Title: LOC100790095 (ER membrane protein complex subunit 1) in Glycine max

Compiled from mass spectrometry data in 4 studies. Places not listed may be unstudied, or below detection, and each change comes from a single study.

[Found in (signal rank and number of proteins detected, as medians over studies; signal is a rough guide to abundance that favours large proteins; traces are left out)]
- root; rank 590 of 5500 (1 study)
- radicle; rank 950 of 3100 (1 study)
- alternative protein food; rank 2400 of 4300 (1 study)
- leaf; rank 4100 of 7200 (1 study)